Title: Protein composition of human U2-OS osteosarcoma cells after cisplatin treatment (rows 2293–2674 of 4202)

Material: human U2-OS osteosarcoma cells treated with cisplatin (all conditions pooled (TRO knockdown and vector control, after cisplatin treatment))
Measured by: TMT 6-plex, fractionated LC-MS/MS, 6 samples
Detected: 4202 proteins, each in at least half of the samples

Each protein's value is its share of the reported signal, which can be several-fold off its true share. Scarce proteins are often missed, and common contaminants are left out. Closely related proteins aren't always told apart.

LTA4H (Leukotriene A-4 hydrolase); 100 ppm
PTGR3 (Prostaglandin reductase 3); 100 ppm
ULBP2 (UL16-binding protein 2); 100 ppm
CAB39 (Calcium-binding protein 39); 100 ppm
PELP1 (Proline-, glutamic acid- and leucine-rich protein 1); 100 ppm
CD276 (CD276 antigen); 100 ppm
TMEM41B (Transmembrane protein 41B); 100 ppm
AIFM2 (Ferroptosis suppressor protein 1); 100 ppm
NDUFA6 (NADH dehydrogenase [ubiquinone] 1 alpha subcomplex subunit 6); 100 ppm
CD81 (CD81 antigen); 100 ppm
COX16 (Cytochrome c oxidase assembly protein COX16 homolog, mitochondrial); 100 ppm
TOMM22 (Mitochondrial import receptor subunit TOM22 homolog); 100 ppm
TACO1 (Translational activator of cytochrome c oxidase 1); 100 ppm
MRPL15 (Large ribosomal subunit protein uL15m); 100 ppm
COQ9 (Ubiquinone biosynthesis protein COQ9, mitochondrial); 100 ppm
RPL35 (Large ribosomal subunit protein uL29); 100 ppm
UNC45A (Protein unc-45 homolog A); 100 ppm
KIF11 (Kinesin-like protein KIF11); 100 ppm
MIOS (GATOR2 complex protein MIOS); 100 ppm
MPP7 (MAGUK p55 subfamily member 7); 100 ppm
SNX14 (Sorting nexin-14); 100 ppm
S100A16 (Protein S100-A16); 100 ppm
ARHGEF1 (Rho guanine nucleotide exchange factor 1); 100 ppm
PUS1 (Pseudouridylate synthase 1 homolog); 100 ppm
CRKL (Crk-like protein); 100 ppm
GAA (Lysosomal alpha-glucosidase); 100 ppm
NDUFB7 (NADH dehydrogenase [ubiquinone] 1 beta subcomplex subunit 7); 100 ppm
FRG1 (Protein FRG1); 100 ppm
RUSF1 (RUS family member 1); 100 ppm
RPL37 (Large ribosomal subunit protein eL37); 100 ppm
TMED5 (Transmembrane emp24 domain-containing protein 5); 100 ppm
STAT3 (Signal transducer and activator of transcription 3); 100 ppm
STX16 (Syntaxin-16); 100 ppm
DHRS13 (Dehydrogenase/reductase SDR family member 13); 100 ppm
RHOB (Rho-related GTP-binding protein RhoB); 100 ppm
POLR2E (DNA-directed RNA polymerases I, II, and III subunit RPABC1); 100 ppm
TIMM8B (Mitochondrial import inner membrane translocase subunit Tim8 B); 100 ppm
TSG101 (Tumor susceptibility gene 101 protein); 100 ppm
HNRNPLL (Heterogeneous nuclear ribonucleoprotein L-like); 100 ppm
PIEZO1 (Piezo-type mechanosensitive ion channel component 1); 100 ppm
UFSP2 (Ufm1-specific protease 2); 100 ppm
SRPK1 (SRSF protein kinase 1); 100 ppm
KRI1 (Protein KRI1 homolog); 100 ppm
PAK4 (Serine/threonine-protein kinase PAK 4); 100 ppm
SRP14 (Signal recognition particle 14 kDa protein); 100 ppm
TUBB6 (Tubulin beta-6 chain); 100 ppm
SLC7A1 (High affinity cationic amino acid transporter 1); 100 ppm
GNG10 (Guanine nucleotide-binding protein G(I)/G(S)/G(O) subunit gamma-10); 100 ppm
ADPRS (ADP-ribosylhydrolase ARH3); 100 ppm
INTS10 (Integrator complex subunit 10); 100 ppm
USP42 (Ubiquitin carboxyl-terminal hydrolase 42); 100 ppm
MIB1 (E3 ubiquitin-protein ligase MIB1); 100 ppm
SPEN (Msx2-interacting protein); 100 ppm
PTRH2 (Peptidyl-tRNA hydrolase 2, mitochondrial); 100 ppm
PPA2 (Inorganic pyrophosphatase 2, mitochondrial); 100 ppm
CDIPT (CDP-diacylglycerol--inositol 3-phosphatidyltransferase); 100 ppm
RAB4B (Ras-related protein Rab-4B); 100 ppm
BCL2L1 (Bcl-2-like protein 1); 100 ppm
ARL1 (ADP-ribosylation factor-like protein 1); 100 ppm
FIBP (Acidic fibroblast growth factor intracellular-binding protein); 100 ppm
GPAA1 (GPI-anchor transamidase component GPAA1); 100 ppm
SLC25A29 (Mitochondrial basic amino acids transporter); 100 ppm
PEX14 (Peroxisomal membrane protein PEX14); 100 ppm
HLA-A (HLA class I histocompatibility antigen, A alpha chain); 100 ppm
MRPL38 (Large ribosomal subunit protein mL38); 100 ppm
MAOA (Amine oxidase [flavin-containing] A); 100 ppm
PRPS2 (Ribose-phosphate pyrophosphokinase 2); 100 ppm
TRAF2 (TNF receptor-associated factor 2); 99 ppm
HTRA2 (Serine protease HTRA2, mitochondrial); 99 ppm
CKB (Creatine kinase B-type); 99 ppm
TFE3 (Transcription factor E3); 99 ppm
UACA (Uveal autoantigen with coiled-coil domains and ankyrin repeats); 99 ppm
GRN (Progranulin); 99 ppm
CYP51A1 (Lanosterol 14-alpha demethylase); 99 ppm
VANGL2 (Vang-like protein 2); 99 ppm
MAP2K3 (Dual specificity mitogen-activated protein kinase kinase 3); 99 ppm
NDUFA3 (NADH dehydrogenase [ubiquinone] 1 alpha subcomplex subunit 3); 99 ppm
RBM5 (RNA-binding protein 5); 99 ppm
WDR74 (WD repeat-containing protein 74); 99 ppm
ZC3H13 (Zinc finger CCCH domain-containing protein 13); 99 ppm
DNAJC7 (DnaJ homolog subfamily C member 7); 98 ppm
EIF6 (Eukaryotic translation initiation factor 6); 98 ppm
CIRBP (Cold-inducible RNA-binding protein); 98 ppm
VARS2 (Valine--tRNA ligase, mitochondrial); 98 ppm
ATP5MK (ATP synthase F(0) complex subunit k, mitochondrial); 98 ppm
NUP88 (Nuclear pore complex protein Nup88); 98 ppm
TMEM70 (Transmembrane protein 70, mitochondrial); 98 ppm
ACSF2 (Medium-chain acyl-CoA ligase ACSF2, mitochondrial); 98 ppm
NOSIP (Nitric oxide synthase-interacting protein); 98 ppm
HDHD5 (Haloacid dehalogenase-like hydrolase domain-containing 5); 98 ppm
PTPRF (Receptor-type tyrosine-protein phosphatase F); 98 ppm
TTC1 (Tetratricopeptide repeat protein 1); 98 ppm
RBBP6 (E3 ubiquitin-protein ligase RBBP6); 98 ppm
CHMP1B (Charged multivesicular body protein 1b); 98 ppm
CPA4 (Carboxypeptidase A4); 98 ppm
PHF5A (PHD finger-like domain-containing protein 5A); 98 ppm
CCDC90B (Coiled-coil domain-containing protein 90B, mitochondrial); 98 ppm
TMEM87A (Transmembrane protein 87A); 97 ppm
SMC6 (Structural maintenance of chromosomes protein 6); 97 ppm
DMAC2L (ATP synthase subunit s, mitochondrial); 97 ppm
MAN2A1 (Alpha-mannosidase 2); 97 ppm
FAH (Fumarylacetoacetase); 97 ppm
SGTA (Small glutamine-rich tetratricopeptide repeat-containing protein alpha); 97 ppm
ACSS3 (Acyl-CoA synthetase short-chain family member 3, mitochondrial); 97 ppm
AMIGO2 (Amphoterin-induced protein 2); 97 ppm
ABHD12 (Lysophosphatidylserine lipase ABHD12); 97 ppm
TFB2M (Dimethyladenosine transferase 2, mitochondrial); 97 ppm
CHORDC1 (Cysteine and histidine-rich domain-containing protein 1); 97 ppm
LNPK (Endoplasmic reticulum junction formation protein lunapark); 97 ppm
SV2A (Synaptic vesicle glycoprotein 2A); 97 ppm
NHERF1 (Na(+)/H(+) exchange regulatory cofactor NHE-RF1); 97 ppm
INTS5 (Integrator complex subunit 5); 96 ppm
PPP5C (Serine/threonine-protein phosphatase 5); 96 ppm
TMED1 (Transmembrane emp24 domain-containing protein 1); 96 ppm
CHST14 (Carbohydrate sulfotransferase 14); 96 ppm
RAB31 (Ras-related protein Rab-31); 96 ppm
EP400 (E1A-binding protein p400); 96 ppm
SURF4 (Surfeit locus protein 4); 96 ppm
STIM1 (Stromal interaction molecule 1); 96 ppm
USP33 (Ubiquitin carboxyl-terminal hydrolase 33); 96 ppm
CDK2AP2 (Cyclin-dependent kinase 2-associated protein 2); 96 ppm
PAXBP1 (PAX3- and PAX7-binding protein 1); 96 ppm
PTPMT1 (Phosphatidylglycerophosphatase and protein-tyrosine phosphatase 1); 96 ppm
MECP2 (Methyl-CpG-binding protein 2); 96 ppm
TNS3 (Tensin-3); 96 ppm
SLC39A11 (Zinc transporter ZIP11); 96 ppm
PNP (Purine nucleoside phosphorylase); 96 ppm
DCAF8 (DDB1- and CUL4-associated factor 8); 96 ppm
GABARAPL2 (Gamma-aminobutyric acid receptor-associated protein-like 2); 95 ppm
AIF1L (Allograft inflammatory factor 1-like); 95 ppm
NFU1 (NFU1 iron-sulfur cluster scaffold homolog, mitochondrial); 95 ppm
PITPNB (Phosphatidylinositol transfer protein beta isoform); 95 ppm
CD2BP2 (CD2 antigen cytoplasmic tail-binding protein 2); 95 ppm
MICU1 (Calcium uptake protein 1, mitochondrial); 95 ppm
SPAG5 (Sperm-associated antigen 5); 95 ppm
ATP5MF (ATP synthase F(0) complex subunit f, mitochondrial); 95 ppm
BTF3 (Transcription factor BTF3); 95 ppm
FMNL1 (Formin-like protein 1); 95 ppm
ETFDH (Electron transfer flavoprotein-ubiquinone oxidoreductase, mitochondrial); 95 ppm
DDAH1 (N(G),N(G)-dimethylarginine dimethylaminohydrolase 1); 95 ppm
ORC3 (Origin recognition complex subunit 3); 95 ppm
PSMD5 (26S proteasome non-ATPase regulatory subunit 5); 95 ppm
DHX57 (Putative ATP-dependent RNA helicase DHX57); 94 ppm
PHPT1 (14 kDa phosphohistidine phosphatase); 94 ppm
SLC2A1 (Solute carrier family 2, facilitated glucose transporter member 1); 94 ppm
INPP5A (Inositol polyphosphate-5-phosphatase A); 94 ppm
TSPYL5 (Testis-specific Y-encoded-like protein 5); 94 ppm
C9orf78 (Splicing factor C9orf78); 94 ppm
GOLGA7 (Golgin subfamily A member 7); 94 ppm
SCARB1 (Scavenger receptor class B member 1); 94 ppm
BIRC6 (Dual E2 ubiquitin-conjugating enzyme/E3 ubiquitin-protein ligase BIRC6); 94 ppm
QNG1 (Queuosine 5'-phosphate N-glycosylase/hydrolase); 94 ppm
ICMT (Protein-S-isoprenylcysteine O-methyltransferase); 94 ppm
SAP30 (Histone deacetylase complex subunit SAP30); 94 ppm
HS2ST1 (Heparan sulfate 2-O-sulfotransferase 1); 93 ppm
PGRMC1 (Membrane-associated progesterone receptor component 1); 93 ppm
TWF1 (Twinfilin-1); 93 ppm
PNO1 (RNA-binding protein PNO1); 93 ppm
CLDND1 (Claudin domain-containing protein 1); 93 ppm
NSMCE2 (E3 SUMO-protein ligase NSE2); 93 ppm
OGDHL (2-oxoglutarate dehydrogenase-like, mitochondrial); 93 ppm
NTPCR (Cancer-related nucleoside-triphosphatase); 93 ppm
TMA16 (Translation machinery-associated protein 16); 93 ppm
FLAD1 (FAD synthase); 93 ppm
MT1E (Metallothionein-1E); 93 ppm
CYB5B (Cytochrome b5 type B); 93 ppm
HIF1AN (Hypoxia-inducible factor 1-alpha inhibitor); 93 ppm
NDUFA13 (NADH dehydrogenase [ubiquinone] 1 alpha subcomplex subunit 13); 93 ppm
BAG3 (BAG family molecular chaperone regulator 3); 93 ppm
ALG9 (Alpha-1,2-mannosyltransferase ALG9); 93 ppm
CRYAB (Alpha-crystallin B chain); 93 ppm
NEMP1 (Nuclear envelope integral membrane protein 1); 93 ppm
ISG15 (Ubiquitin-like protein ISG15); 93 ppm
CHTOP (Chromatin target of PRMT1 protein); 92 ppm
RMDN3 (Regulator of microtubule dynamics protein 3); 92 ppm
CPNE2 (Copine-2); 92 ppm
RBM42 (RNA-binding protein 42); 92 ppm
PON2 (Serum paraoxonase/arylesterase 2); 92 ppm
RPS19BP1 (Active regulator of SIRT1); 92 ppm
MTX2 (Metaxin-2); 92 ppm
NDUFS8 (NADH dehydrogenase [ubiquinone] iron-sulfur protein 8, mitochondrial); 92 ppm
ERG28 (Ergosterol biosynthetic protein 28 homolog); 92 ppm
GALNS (N-acetylgalactosamine-6-sulfatase); 92 ppm
FADS1 (Acyl-CoA (8-3)-desaturase); 92 ppm
GOLGA4 (Golgin subfamily A member 4); 92 ppm
NUDT5 (ADP-sugar pyrophosphatase); 92 ppm
L2HGDH (L-2-hydroxyglutarate dehydrogenase, mitochondrial); 92 ppm
XRCC1 (DNA repair protein XRCC1); 92 ppm
TCF20 (Transcription factor 20); 92 ppm
TERF2IP (Telomeric repeat-binding factor 2-interacting protein 1); 92 ppm
USP36 (Ubiquitin carboxyl-terminal hydrolase 36); 91 ppm
SDF2 (Stromal cell-derived factor 2); 91 ppm
KDSR (3-ketodihydrosphingosine reductase); 91 ppm
CD70 (CD70 antigen); 91 ppm
RCL1 (RNA 3'-terminal phosphate cyclase-like protein); 91 ppm
VAMP3 (Vesicle-associated membrane protein 3); 91 ppm
OSBPL3 (Oxysterol-binding protein-related protein 3); 91 ppm
MTCH1 (Mitochondrial carrier homolog 1); 91 ppm
TTYH3 (Protein tweety homolog 3); 91 ppm
DIABLO (Diablo IAP-binding mitochondrial protein); 91 ppm
B2M (Beta-2-microglobulin); 91 ppm
ERCC2 (General transcription and DNA repair factor IIH helicase subunit XPD); 91 ppm
POFUT2 (GDP-fucose protein O-fucosyltransferase 2); 91 ppm
RAVER1 (Ribonucleoprotein PTB-binding 1); 91 ppm
POLE (DNA polymerase epsilon catalytic subunit A); 91 ppm
RCC1L (RCC1-like G exchanging factor-like protein); 91 ppm
GOLM1 (Golgi membrane protein 1); 91 ppm
SLC4A1AP (Kanadaptin); 91 ppm
LSM6 (U6 snRNA-associated Sm-like protein LSm6); 90 ppm
DFFA (DNA fragmentation factor subunit alpha); 90 ppm
IPO4 (Importin-4); 90 ppm
PSMD6 (26S proteasome non-ATPase regulatory subunit 6); 90 ppm
MFAP1 (Microfibrillar-associated protein 1); 90 ppm
ITPA (Inosine triphosphate pyrophosphatase); 90 ppm
TIMM8A (Mitochondrial import inner membrane translocase subunit Tim8 A); 90 ppm
EIF1 (Eukaryotic translation initiation factor 1); 90 ppm
B3GLCT (Beta-1,3-glucosyltransferase); 90 ppm
THOC6 (THO complex subunit 6); 90 ppm
PATL1 (Protein PAT1 homolog 1); 90 ppm
SCYL1 (N-terminal kinase-like protein); 90 ppm
TMT1B (Thiol S-methyltransferase TMT1B); 90 ppm
FRYL (Protein furry homolog-like); 90 ppm
HIRA (Protein HIRA); 90 ppm
NAA40 (N-alpha-acetyltransferase 40); 90 ppm
DBR1 (Lariat debranching enzyme); 90 ppm
ETV6 (Transcription factor ETV6); 90 ppm
TAP2 (Antigen peptide transporter 2); 89 ppm
VPS72 (Vacuolar protein sorting-associated protein 72 homolog); 89 ppm
NCAPG2 (Condensin-2 complex subunit G2); 89 ppm
SAE1 (SUMO-activating enzyme subunit 1); 89 ppm
RTN4IP1 (NAD(P)H oxidoreductase RTN4IP1, mitochondrial); 89 ppm
EPN2 (Epsin-2); 89 ppm
ESD (S-formylglutathione hydrolase); 89 ppm
CIP2A (Protein CIP2A); 89 ppm
NDN (Necdin); 89 ppm
C18orf21 (UPF0711 protein C18orf21); 89 ppm
UQCR10 (Cytochrome b-c1 complex subunit 9); 89 ppm
GNL1 (Guanine nucleotide-binding protein-like 1); 89 ppm
NAXE (NAD(P)H-hydrate epimerase); 89 ppm
HELLS (Lymphoid-specific helicase); 89 ppm
NSMCE1 (Non-structural maintenance of chromosomes element 1 homolog); 89 ppm
COL4A1 (Collagen alpha-1(IV) chain); 89 ppm
INTS4 (Integrator complex subunit 4); 88 ppm
GCSH (Glycine cleavage system H protein, mitochondrial); 88 ppm
PALM2AKAP2 (PALM2-AKAP2 fusion protein); 88 ppm
UBE2V1 (Ubiquitin-conjugating enzyme E2 variant 1); 88 ppm
DECR2 (Peroxisomal 2,4-dienoyl-CoA reductase [(3E)-enoyl-CoA-producing]); 88 ppm
FDPS (Farnesyl pyrophosphate synthase); 88 ppm
MPC2 (Mitochondrial pyruvate carrier 2); 88 ppm
EHBP1L1 (EH domain-binding protein 1-like protein 1); 88 ppm
MTHFSD (Methenyltetrahydrofolate synthase domain-containing protein); 88 ppm
SPARC (SPARC); 88 ppm
JUP (Junction plakoglobin); 88 ppm
SLC44A1 (Choline transporter-like protein 1); 88 ppm
ACOX3 (Peroxisomal acyl-coenzyme A oxidase 3); 88 ppm
HSP90AA4P (Putative heat shock protein HSP 90-alpha A4); 87 ppm
DHX29 (ATP-dependent RNA helicase DHX29); 87 ppm
GSK3B (Glycogen synthase kinase-3 beta); 87 ppm
MELTF (Melanotransferrin); 87 ppm
ENY2 (Transcription and mRNA export factor ENY2); 87 ppm
COX15 (Heme A synthase COX15); 87 ppm
RPS15 (Small ribosomal subunit protein uS19); 87 ppm
BCKDHA (2-oxoisovalerate dehydrogenase subunit alpha, mitochondrial); 87 ppm
RAMAC (RNA guanine-N7 methyltransferase activating subunit); 87 ppm
EXOC5 (Exocyst complex component 5); 87 ppm
MRPS18B (Small ribosomal subunit protein mS40); 87 ppm
AKR7A2 (Aflatoxin B1 aldehyde reductase member 2); 87 ppm
SH3BGRL3 (SH3 domain-binding glutamic acid-rich-like protein 3); 87 ppm
HLA-C (HLA class I histocompatibility antigen, C alpha chain); 87 ppm
DAPK3 (Death-associated protein kinase 3); 86 ppm
RMND1 (Required for meiotic nuclear division protein 1 homolog); 86 ppm
SDCBP (Syntenin-1); 86 ppm
REEP5 (Receptor expression-enhancing protein 5); 86 ppm
UBE2O ((E3-independent) E2 ubiquitin-conjugating enzyme); 86 ppm
VKORC1 (Vitamin K epoxide reductase complex subunit 1); 86 ppm
HARS2 (Histidine--tRNA ligase, mitochondrial); 86 ppm
INPP5K (Inositol polyphosphate 5-phosphatase K); 86 ppm
MGAT5 (Alpha-1,6-mannosylglycoprotein 6-beta-N-acetylglucosaminyltransferase A); 86 ppm
CUL1 (Cullin-1); 86 ppm
DENR (Density-regulated protein); 86 ppm
RPIA (Ribose-5-phosphate isomerase); 86 ppm
GTF2H4 (General transcription factor IIH subunit 4); 86 ppm
TPM3 (Tropomyosin alpha-3 chain); 86 ppm
GTF2E1 (General transcription factor IIE subunit 1); 86 ppm
AUH (Methylglutaconyl-CoA hydratase, mitochondrial); 86 ppm
SSR1 (Translocon-associated protein subunit alpha); 86 ppm
HSPA13 (Heat shock 70 kDa protein 13); 86 ppm
TGIF2LX (Homeobox protein TGIF2LX); 85 ppm
TWSG1 (Twisted gastrulation protein homolog 1); 85 ppm
CDC40 (Pre-mRNA-processing factor 17); 85 ppm
MRPL23 (Large ribosomal subunit protein uL23m); 85 ppm
CACTIN (Splicing factor Cactin); 85 ppm
UCHL3 (Ubiquitin carboxyl-terminal hydrolase isozyme L3); 85 ppm
KRAS (GTPase KRas); 85 ppm
TMEM192 (Transmembrane protein 192); 85 ppm
CEP135 (Centrosomal protein of 135 kDa); 85 ppm
ZMYM4 (Zinc finger MYM-type protein 4); 85 ppm
REXO4 (RNA exonuclease 4); 85 ppm
ANKIB1 (Ankyrin repeat and IBR domain-containing protein 1); 85 ppm
RAB3GAP1 (Rab3 GTPase-activating protein catalytic subunit); 85 ppm
AFG2B (ATPase family gene 2 protein homolog B); 85 ppm
RIOX2 (Ribosomal oxygenase 2); 85 ppm
NNMT (Nicotinamide N-methyltransferase); 85 ppm
ATL1 (Atlastin-1); 84 ppm
POLR2C (DNA-directed RNA polymerase II subunit RPB3); 84 ppm
ARL3 (ADP-ribosylation factor-like protein 3); 84 ppm
PACSIN2 (Protein kinase C and casein kinase substrate in neurons protein 2); 84 ppm
ZNF148 (Zinc finger protein 148); 84 ppm
XPO7 (Exportin-7); 84 ppm
NAA10 (N-alpha-acetyltransferase 10); 84 ppm
GTF3C3 (General transcription factor 3C polypeptide 3); 84 ppm
CASP6 (Caspase-6); 84 ppm
RBM15B (Putative RNA-binding protein 15B); 84 ppm
DYNLL1 (Dynein light chain 1, cytoplasmic); 84 ppm
PUM1 (Pumilio homolog 1); 84 ppm
SPTBN2 (Spectrin beta chain, non-erythrocytic 2); 84 ppm
DCAF1 (DDB1- and CUL4-associated factor 1); 84 ppm
MIER1 (Mesoderm induction early response protein 1); 84 ppm
MBD2 (Methyl-CpG-binding domain protein 2); 84 ppm
SRSF11 (Serine/arginine-rich splicing factor 11); 84 ppm
DDAH2 (Putative hydrolase DDAH2); 84 ppm
GPNMB (Transmembrane glycoprotein NMB); 84 ppm
CBFB (Core-binding factor subunit beta); 84 ppm
ARVCF (Splicing regulator ARVCF); 83 ppm
TSC22D4 (TSC22 domain family protein 4); 83 ppm
MED1 (Mediator of RNA polymerase II transcription subunit 1); 83 ppm
CHMP3 (Charged multivesicular body protein 3); 83 ppm
KPNA3 (Importin subunit alpha-4); 83 ppm
BPTF (Nucleosome-remodeling factor subunit BPTF); 83 ppm
FKBP2 (Peptidyl-prolyl cis-trans isomerase FKBP2); 83 ppm
MRPL35 (Large ribosomal subunit protein bL35m); 83 ppm
CDK2 (Cyclin-dependent kinase 2); 83 ppm
SGPP1 (Sphingosine-1-phosphate phosphatase 1); 83 ppm
ACTR2 (Actin-related protein 2); 83 ppm
IL1RAP (Interleukin-1 receptor accessory protein); 83 ppm
RRM1 (Ribonucleoside-diphosphate reductase large subunit); 83 ppm
MAP4K4 (Mitogen-activated protein kinase kinase kinase kinase 4); 83 ppm
EP300 (Histone acetyltransferase p300); 83 ppm
EPB41 (Protein 4.1); 83 ppm
ATG9A (Autophagy-related protein 9A); 83 ppm
COX7A2L (Cytochrome c oxidase subunit 7A2-like, mitochondrial); 82 ppm
SCAF11 (Protein SCAF11); 82 ppm
RAB29 (Ras-related protein Rab-7L1); 82 ppm
CRACR2A (EF-hand calcium-binding domain-containing protein 4B); 82 ppm
COPE (Coatomer subunit epsilon); 82 ppm
SKIC8 (Superkiller complex protein 8); 82 ppm
KGD4 (Alpha-ketoglutarate dehydrogenase component 4); 82 ppm
MRPL49 (Large ribosomal subunit protein mL49); 82 ppm
PFAS (Phosphoribosylformylglycinamidine synthase); 82 ppm
KNTC1 (Kinetochore-associated protein 1); 82 ppm
CWC15 (Spliceosome-associated protein CWC15 homolog); 82 ppm
GTF3C2 (General transcription factor 3C polypeptide 2); 82 ppm
PEX13 (Peroxisomal membrane protein PEX13); 82 ppm
RELA (Transcription factor p65); 82 ppm
CDC42EP1 (Cdc42 effector protein 1); 82 ppm
GUF1 (Translation factor GUF1, mitochondrial); 82 ppm
SLC2A3 (Solute carrier family 2, facilitated glucose transporter member 3); 82 ppm
ADRM1 (Proteasomal ubiquitin receptor ADRM1); 82 ppm
DHRS1 (Dehydrogenase/reductase SDR family member 1); 82 ppm
SERF2 (Small EDRK-rich factor 2); 81 ppm
TMEM245 (Transmembrane protein 245); 81 ppm
WNK1 (Serine/threonine-protein kinase WNK1); 81 ppm
NDUFS6 (NADH dehydrogenase [ubiquinone] iron-sulfur protein 6, mitochondrial); 81 ppm
CAMSAP2 (Calmodulin-regulated spectrin-associated protein 2); 81 ppm
HMGN1 (Non-histone chromosomal protein HMG-14); 81 ppm
PPIG (Peptidyl-prolyl cis-trans isomerase G); 81 ppm
DDX49 (Probable ATP-dependent RNA helicase DDX49); 81 ppm
VCPIP1 (Deubiquitinating protein VCPIP1); 81 ppm
ATAD3B (ATPase family AAA domain-containing protein 3B); 81 ppm
EXOSC4 (Exosome complex component RRP41); 81 ppm
PLPP2 (Phospholipid phosphatase 2); 81 ppm
MED17 (Mediator of RNA polymerase II transcription subunit 17); 81 ppm
ATP13A3 (Polyamine-transporting ATPase 13A3); 81 ppm
RALB (Ras-related protein Ral-B); 81 ppm
KIF14 (Kinesin-like protein KIF14); 81 ppm
LRBA (Lipopolysaccharide-responsive and beige-like anchor protein); 80 ppm
FANCI (Fanconi anemia group I protein); 80 ppm
RPL36AL (Ribosomal protein eL42-like); 80 ppm
RPEL1 (Ribulose-phosphate 3-epimerase-like protein 1); 80 ppm
CLPP (ATP-dependent Clp protease proteolytic subunit, mitochondrial); 80 ppm
POFUT1 (GDP-fucose protein O-fucosyltransferase 1); 80 ppm
MAP2K2 (Dual specificity mitogen-activated protein kinase kinase 2); 80 ppm